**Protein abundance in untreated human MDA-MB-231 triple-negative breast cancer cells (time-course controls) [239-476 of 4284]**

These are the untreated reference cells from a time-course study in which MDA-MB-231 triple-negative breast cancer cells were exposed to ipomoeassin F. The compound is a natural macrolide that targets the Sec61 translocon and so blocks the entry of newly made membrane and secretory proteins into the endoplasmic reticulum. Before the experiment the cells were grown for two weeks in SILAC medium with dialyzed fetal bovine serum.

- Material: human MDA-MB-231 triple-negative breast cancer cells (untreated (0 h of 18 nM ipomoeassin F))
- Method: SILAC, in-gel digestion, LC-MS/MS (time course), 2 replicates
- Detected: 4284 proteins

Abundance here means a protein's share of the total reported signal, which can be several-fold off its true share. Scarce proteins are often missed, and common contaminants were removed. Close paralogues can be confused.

| rank | gene | protein | share (%) |
| --- | --- | --- | --- |
| 239 | PSMD2 | 26S proteasome non-ATPase regulatory subunit 2 | 0.06 |
| 240 | RPL8 | Large ribosomal subunit protein uL2 | 0.06 |
| 241 | RPL26 | Large ribosomal subunit protein uL24 | 0.06 |
| 242 | RPS12 | Small ribosomal subunit protein eS12 | 0.06 |
| 243 | PSMA1 | Proteasome subunit alpha type-1 | 0.06 |
| 244 | PPA1 | Inorganic pyrophosphatase | 0.06 |
| 245 | RAC1/RAC3 | Ras-related C3 botulinum toxin substrate 1 | 0.06 |
| 246 | NACA | Nascent polypeptide-associated complex subunit alpha, muscle-specific form | 0.06 |
| 247 | SERPINB1 | Leukocyte elastase inhibitor | 0.059 |
| 248 | PCNA | Proliferating cell nuclear antigen | 0.059 |
| 249 | SCP2 | Sterol carrier protein 2 | 0.059 |
| 250 | SRSF1 | Serine/arginine-rich splicing factor 1 | 0.059 |
| 251 | DSTN | Destrin | 0.058 |
| 252 | DHX9 | ATP-dependent RNA helicase A | 0.058 |
| 253 | GOT2 | Aspartate aminotransferase, mitochondrial | 0.058 |
| 254 | SHMT2 | Serine hydroxymethyltransferase, mitochondrial | 0.058 |
| 255 | TPT1 | Translationally-controlled tumor protein | 0.058 |
| 256 | YWHAQ | 14-3-3 protein theta | 0.057 |
| 257 | PDCD6IP | Programmed cell death 6-interacting protein | 0.057 |
| 258 | PGLS | 6-phosphogluconolactonase | 0.057 |
| 259 | PSMD11 | 26S proteasome non-ATPase regulatory subunit 11 | 0.057 |
| 260 | RAB11B | Ras-related protein Rab-11B | 0.057 |
| 261 | HNRNPL | Heterogeneous nuclear ribonucleoprotein L | 0.056 |
| 262 | ERP29 | Endoplasmic reticulum resident protein 29 | 0.056 |
| 263 | TUFM | Elongation factor Tu, mitochondrial | 0.055 |
| 264 | RPL3 | Large ribosomal subunit protein uL3 | 0.055 |
| 265 | RPL13A | Large ribosomal subunit protein uL13 | 0.055 |
| 266 | GSTO1 | Glutathione S-transferase omega-1 | 0.055 |
| 267 | RPL35 | Large ribosomal subunit protein uL29 | 0.055 |
| 268 | EIF3E | Eukaryotic translation initiation factor 3 subunit E | 0.054 |
| 269 | PSME1 | Proteasome activator complex subunit 1 | 0.054 |
| 270 | ATP2A2 | Sarcoplasmic/endoplasmic reticulum calcium ATPase 2 | 0.054 |
| 271 | RPL27A | Large ribosomal subunit protein uL15 | 0.054 |
| 272 | DARS1 | Aspartate--tRNA ligase, cytoplasmic | 0.054 |
| 273 | PDIA6 | Protein disulfide-isomerase A6 | 0.054 |
| 274 | RPL24 | Large ribosomal subunit protein eL24 | 0.053 |
| 275 | MYL12A/MYL12B | Myosin regulatory light chain 12A | 0.053 |
| 276 | RPS15A | Small ribosomal subunit protein uS8 | 0.053 |
| 277 | PCBP2 | Poly(rC)-binding protein 2 | 0.053 |
| 278 | RPL14 | Large ribosomal subunit protein eL14 | 0.053 |
| 279 | PGM1 | Phosphoglucomutase-1 | 0.053 |
| 280 | EHD1 | EH domain-containing protein 1 | 0.052 |
| 281 | ARF1/ARF3 | ADP-ribosylation factor 1 | 0.052 |
| 282 | EIF4G1 | Eukaryotic translation initiation factor 4 gamma 1 | 0.052 |
| 283 | RAB1A | Ras-related protein Rab-1A | 0.052 |
| 284 | SERPINB6 | Serpin B6 | 0.052 |
| 285 | CD44 | CD44 antigen | 0.051 |
| 286 | G6PD | Glucose-6-phosphate 1-dehydrogenase | 0.051 |
| 287 | CDC37 | Hsp90 co-chaperone Cdc37 | 0.051 |
| 288 | UBE2N/UBE2NL | Ubiquitin-conjugating enzyme E2 N | 0.051 |
| 289 | NOP56 | Nucleolar protein 56 | 0.05 |
| 290 | RNH1 | Ribonuclease inhibitor | 0.05 |
| 291 | RHOA | Transforming protein RhoA | 0.05 |
| 292 | GARS1 | Glycine--tRNA ligase | 0.049 |
| 293 | RAB6A | Ras-related protein Rab-6A | 0.049 |
| 294 | MAP4 | Microtubule-associated protein 4 | 0.049 |
| 295 | ATIC | Bifunctional purine biosynthesis protein ATIC | 0.048 |
| 296 | RPL10 | Large ribosomal subunit protein uL16 | 0.048 |
| 297 | TPM3 | Tropomyosin alpha-3 chain | 0.048 |
| 298 | PFKP | ATP-dependent 6-phosphofructokinase, platelet type | 0.048 |
| 299 | BASP1 | Brain acid soluble protein 1 | 0.048 |
| 300 | RPL21 | Large ribosomal subunit protein eL21 | 0.048 |
| 301 | CNN3 | Calponin-3 | 0.048 |
| 302 | PSMA5 | Proteasome subunit alpha type-5 | 0.047 |
| 303 | XRCC5 | X-ray repair cross-complementing protein 5 | 0.047 |
| 304 | RARS1 | Arginine--tRNA ligase, cytoplasmic | 0.047 |
| 305 | SND1 | Staphylococcal nuclease domain-containing protein 1 | 0.047 |
| 306 | HSPB1 | Heat shock protein beta-1 | 0.047 |
| 307 | PSMC1 | 26S proteasome regulatory subunit 4 | 0.047 |
| 308 | EIF3F | Eukaryotic translation initiation factor 3 subunit F | 0.047 |
| 309 | ARCN1 | Coatomer subunit delta | 0.047 |
| 310 | RPS28 | Small ribosomal subunit protein eS28 | 0.046 |
| 311 | TBCA | Tubulin-specific chaperone A | 0.046 |
| 312 | CAPZB | F-actin-capping protein subunit beta | 0.046 |
| 313 | GLO1 | Lactoylglutathione lyase | 0.045 |
| 314 | SNRPD2 | Small nuclear ribonucleoprotein Sm D2 | 0.045 |
| 315 | ELAVL1 | ELAV-like protein 1 | 0.045 |
| 316 | SERPINH1 | Serpin H1 | 0.045 |
| 317 | G3BP1 | Ras GTPase-activating protein-binding protein 1 | 0.045 |
| 318 | PSMD13 | 26S proteasome non-ATPase regulatory subunit 13 | 0.045 |
| 319 | CBR1 | Carbonyl reductase [NADPH] 1 | 0.044 |
| 320 | CACYBP | Calcyclin-binding protein | 0.044 |
| 321 | PSMA7 | Proteasome subunit alpha type-7 | 0.044 |
| 322 | HINT1 | Adenosine 5'-monophosphoramidase HINT1 | 0.044 |
| 323 | HNRNPA3 | Heterogeneous nuclear ribonucleoprotein A3 | 0.044 |
| 324 | CDK1 | Cyclin-dependent kinase 1 | 0.044 |
| 325 | EIF3L | Eukaryotic translation initiation factor 3 subunit L | 0.043 |
| 326 | RPL19 | Large ribosomal subunit protein eL19 | 0.043 |
| 327 | HSPH1 | Heat shock protein 105 kDa | 0.043 |
| 328 | KIF5B | Kinesin-1 heavy chain | 0.043 |
| 329 | RPS27 | Small ribosomal subunit protein eS27 | 0.042 |
| 330 | SET/SETSIP | Protein SET | 0.042 |
| 331 | PSMA6 | Proteasome subunit alpha type-6 | 0.042 |
| 332 | ACTR2 | Actin-related protein 2 | 0.042 |
| 333 | SEPTIN9 | Septin-9 | 0.041 |
| 334 | LTA4H | Leukotriene A-4 hydrolase | 0.041 |
| 335 | RPL38 | Large ribosomal subunit protein eL38 | 0.041 |
| 336 | EIF3I | Eukaryotic translation initiation factor 3 subunit I | 0.041 |
| 337 | CS | Citrate synthase, mitochondrial | 0.041 |
| 338 | RPS21 | Small ribosomal subunit protein eS21 | 0.041 |
| 339 | RPL30 | Large ribosomal subunit protein eL30 | 0.041 |
| 340 | ACTR3 | Actin-related protein 3 | 0.041 |
| 341 | RPS7 | Small ribosomal subunit protein eS7 | 0.041 |
| 342 | CORO1C | Coronin-1C | 0.04 |
| 343 | PDLIM1 | PDZ and LIM domain protein 1 | 0.04 |
| 344 | NAP1L4 | Nucleosome assembly protein 1-like 4 | 0.04 |
| 345 | RPL23 | Large ribosomal subunit protein uL14 | 0.04 |
| 346 | YARS1 | Tyrosine--tRNA ligase, cytoplasmic | 0.04 |
| 347 | CLIC4 | Chloride intracellular channel protein 4 | 0.04 |
| 348 | VAPA | Vesicle-associated membrane protein-associated protein A | 0.04 |
| 349 | TGM2 | Protein-glutamine gamma-glutamyltransferase 2 | 0.04 |
| 350 | RPS17 | Small ribosomal subunit protein eS17 | 0.039 |
| 351 | RRBP1 | Ribosome-binding protein 1 | 0.039 |
| 352 | VAT1 | Synaptic vesicle membrane protein VAT-1 homolog | 0.039 |
| 353 | HK1 | Hexokinase-1 | 0.039 |
| 354 | EIF6 | Eukaryotic translation initiation factor 6 | 0.038 |
| 355 | MATR3 | Matrin-3 | 0.038 |
| 356 | COPB1 | Coatomer subunit beta | 0.038 |
| 357 | IDH1 | Isocitrate dehydrogenase [NADP] cytoplasmic | 0.038 |
| 358 | TPD52L2 | Tumor protein D54 | 0.038 |
| 359 | RPL17 | Large ribosomal subunit protein uL22 | 0.038 |
| 360 | KPNA2 | Importin subunit alpha-1 | 0.038 |
| 361 | LAP3 | Cytosol aminopeptidase | 0.038 |
| 362 | RPL32 | Large ribosomal subunit protein eL32 | 0.038 |
| 363 | RPL15 | Large ribosomal subunit protein eL15 | 0.037 |
| 364 | EIF4A3 | Eukaryotic initiation factor 4A-III | 0.037 |
| 365 | ARF4 | ADP-ribosylation factor 4 | 0.037 |
| 366 | CAPNS1 | Calpain small subunit 1 | 0.037 |
| 367 | FKBP4 | Peptidyl-prolyl cis-trans isomerase FKBP4 | 0.037 |
| 368 | FUS | RNA-binding protein FUS | 0.037 |
| 369 | TXNDC5 | Thioredoxin domain-containing protein 5 | 0.037 |
| 370 | BCAP31 | B-cell receptor-associated protein 31 | 0.037 |
| 371 | HLA-A | HLA class I histocompatibility antigen, A alpha chain | 0.037 |
| 372 | PSMC5 | 26S proteasome regulatory subunit 8 | 0.037 |
| 373 | EPRS1 | Bifunctional glutamate/proline--tRNA ligase | 0.037 |
| 374 | RPL28 | Large ribosomal subunit protein eL28 | 0.037 |
| 375 | PNP | Purine nucleoside phosphorylase | 0.037 |
| 376 | HARS1 | Histidine--tRNA ligase, cytoplasmic | 0.036 |
| 377 | PRDX5 | Peroxiredoxin-5, mitochondrial | 0.036 |
| 378 | LRRC59 | Leucine-rich repeat-containing protein 59 | 0.036 |
| 379 | EIF3C/EIF3CL | Eukaryotic translation initiation factor 3 subunit C | 0.036 |
| 380 | GART | Trifunctional purine biosynthetic protein adenosine-3 | 0.036 |
| 381 | PDLIM5 | PDZ and LIM domain protein 5 | 0.036 |
| 382 | FEN1 | Flap endonuclease 1 | 0.035 |
| 383 | CALU | Calumenin | 0.035 |
| 384 | ALDOC | Fructose-bisphosphate aldolase C | 0.035 |
| 385 | PSMD3 | 26S proteasome non-ATPase regulatory subunit 3 | 0.035 |
| 386 | DHX15 | ATP-dependent RNA helicase DHX15 | 0.035 |
| 387 | ALDH7A1 | Alpha-aminoadipic semialdehyde dehydrogenase | 0.035 |
| 388 | RPN1 | Dolichyl-diphosphooligosaccharide--protein glycosyltransferase subunit 1 | 0.035 |
| 389 | GOT1 | Aspartate aminotransferase, cytoplasmic | 0.035 |
| 390 | RPL29 | Large ribosomal subunit protein eL29 | 0.035 |
| 391 | SERBP1 | SERPINE1 mRNA-binding protein 1 | 0.035 |
| 392 | EIF2S1 | Eukaryotic translation initiation factor 2 subunit 1 | 0.035 |
| 393 | ACAT1 | Acetyl-CoA acetyltransferase, mitochondrial | 0.035 |
| 394 | RPL31 | Large ribosomal subunit protein eL31 | 0.035 |
| 395 | RPL34 | Large ribosomal subunit protein eL34 | 0.035 |
| 396 | CNDP2 | Cytosolic non-specific dipeptidase | 0.035 |
| 397 | MAGED2 | Melanoma-associated antigen D2 | 0.035 |
| 398 | PSME2 | Proteasome activator complex subunit 2 | 0.034 |
| 399 | RUVBL2 | RuvB-like 2 | 0.034 |
| 400 | COPA | Coatomer subunit alpha | 0.034 |
| 401 | EIF3B | Eukaryotic translation initiation factor 3 subunit B | 0.034 |
| 402 | RPS10 | Small ribosomal subunit protein eS10 | 0.034 |
| 403 | PPP1CA | Serine/threonine-protein phosphatase PP1-alpha catalytic subunit | 0.034 |
| 404 | PSMC3 | 26S proteasome regulatory subunit 6A | 0.033 |
| 405 | ERH | Enhancer of rudimentary homolog | 0.033 |
| 406 | MARCKS | Myristoylated alanine-rich C-kinase substrate | 0.033 |
| 407 | ANP32B | Acidic leucine-rich nuclear phosphoprotein 32 family member B | 0.033 |
| 408 | DDX3X/DDX3Y | ATP-dependent RNA helicase DDX3X | 0.033 |
| 409 | RPL35A | Large ribosomal subunit protein eL33 | 0.033 |
| 410 | PSMA4 | Proteasome subunit alpha type-4 | 0.033 |
| 411 | FSCN1 | Fascin | 0.033 |
| 412 | GSN | Gelsolin | 0.033 |
| 413 | LGALS3 | Galectin-3 | 0.033 |
| 414 | CD59 | CD59 glycoprotein | 0.033 |
| 415 | IPO5 | Importin-5 | 0.032 |
| 416 | RUVBL1 | RuvB-like 1 | 0.032 |
| 417 | TRIM28 | Transcription intermediary factor 1-beta | 0.032 |
| 418 | RPL36 | Large ribosomal subunit protein eL36 | 0.032 |
| 419 | AP2B1 | AP-2 complex subunit beta | 0.032 |
| 420 | NUDT5 | ADP-sugar pyrophosphatase | 0.032 |
| 421 | ARPC4 | Actin-related protein 2/3 complex subunit 4 | 0.032 |
| 422 | H2AZ2/H2AZ1 | Histone H2A.V | 0.032 |
| 423 | LRPPRC | Leucine-rich PPR motif-containing protein, mitochondrial | 0.032 |
| 424 | SNRPD3 | Small nuclear ribonucleoprotein Sm D3 | 0.032 |
| 425 | HNRNPF | Heterogeneous nuclear ribonucleoprotein F | 0.031 |
| 426 | FH | Fumarate hydratase, mitochondrial | 0.031 |
| 427 | AARS1 | Alanine--tRNA ligase, cytoplasmic | 0.031 |
| 428 | SUMO2 | Small ubiquitin-related modifier 2 | 0.031 |
| 429 | FDPS | Farnesyl pyrophosphate synthase | 0.031 |
| 430 | HSD17B10 | 3-hydroxyacyl-CoA dehydrogenase type-2 | 0.031 |
| 431 | EIF3D | Eukaryotic translation initiation factor 3 subunit D | 0.031 |
| 432 | SNRPA | U1 small nuclear ribonucleoprotein A | 0.031 |
| 433 | PRKDC | DNA-dependent protein kinase catalytic subunit | 0.031 |
| 434 | EIF4H | Eukaryotic translation initiation factor 4H | 0.03 |
| 435 | SRSF3 | Serine/arginine-rich splicing factor 3 | 0.03 |
| 436 | GNB1 | Guanine nucleotide-binding protein G(I)/G(S)/G(T) subunit beta-1 | 0.03 |
| 437 | EFHD2 | EF-hand domain-containing protein D2 | 0.03 |
| 438 | RALY | RNA-binding protein Raly | 0.03 |
| 439 | SEPTIN2 | Septin-2 | 0.03 |
| 440 | DDX21 | Nucleolar RNA helicase 2 | 0.03 |
| 441 | CAPZA1 | F-actin-capping protein subunit alpha-1 | 0.03 |
| 442 | DEK | Protein DEK | 0.03 |
| 443 | ALDH9A1 | 4-trimethylaminobutyraldehyde dehydrogenase | 0.03 |
| 444 | DDB1 | DNA damage-binding protein 1 | 0.03 |
| 445 | HNRNPR | Heterogeneous nuclear ribonucleoprotein R | 0.03 |
| 446 | MAT2A | S-adenosylmethionine synthase isoform type-2 | 0.03 |
| 447 | PSMB1 | Proteasome subunit beta type-1 | 0.03 |
| 448 | HADHA | Trifunctional enzyme subunit alpha, mitochondrial | 0.029 |
| 449 | PAK2 | Serine/threonine-protein kinase PAK 2 | 0.029 |
| 450 | PRPF19 | Pre-mRNA-processing factor 19 | 0.029 |
| 451 | OLA1 | Obg-like ATPase 1 | 0.029 |
| 452 | ARPC2 | Actin-related protein 2/3 complex subunit 2 | 0.029 |
| 453 | COTL1 | Coactosin-like protein | 0.029 |
| 454 | TFRC | Transferrin receptor protein 1 | 0.029 |
| 455 | CYCS | Cytochrome c | 0.029 |
| 456 | UBE2V2 | Ubiquitin-conjugating enzyme E2 variant 2 | 0.029 |
| 457 | AHSA1 | Activator of 90 kDa heat shock protein ATPase homolog 1 | 0.029 |
| 458 | NT5E | 5'-nucleotidase | 0.029 |
| 459 | CYB5R3 | NADH-cytochrome b5 reductase 3 | 0.029 |
| 460 | STRAP | Serine-threonine kinase receptor-associated protein | 0.029 |
| 461 | SARS1 | Serine--tRNA ligase, cytoplasmic | 0.028 |
| 462 | TOMM34 | Mitochondrial import receptor subunit TOM34 | 0.028 |
| 463 | RPL22 | Large ribosomal subunit protein eL22 | 0.028 |
| 464 | PRDX3 | Thioredoxin-dependent peroxide reductase, mitochondrial | 0.028 |
| 465 | PSMA3 | Proteasome subunit alpha type-3 | 0.028 |
| 466 | QARS1 | Glutamine--tRNA ligase | 0.028 |
| 467 | TXNRD1 | Thioredoxin reductase 1, cytoplasmic | 0.028 |
| 468 | GNAI2 | Guanine nucleotide-binding protein G(i) subunit alpha-2 | 0.028 |
| 469 | CAD | Multifunctional protein CAD | 0.028 |
| 470 | ARPC3 | Actin-related protein 2/3 complex subunit 3 | 0.028 |
| 471 | ETF1 | Eukaryotic peptide chain release factor subunit 1 | 0.028 |
| 472 | DBI | Acyl-CoA-binding protein | 0.027 |
| 473 | RPL9 | Large ribosomal subunit protein uL6 | 0.027 |
| 474 | EIF2S3/EIF2S3B | Eukaryotic translation initiation factor 2 subunit 3 | 0.027 |
| 475 | SF3B3 | Splicing factor 3B subunit 3 | 0.027 |
| 476 | GFPT1 | Glutamine--fructose-6-phosphate aminotransferase [isomerizing] 1 | 0.027 |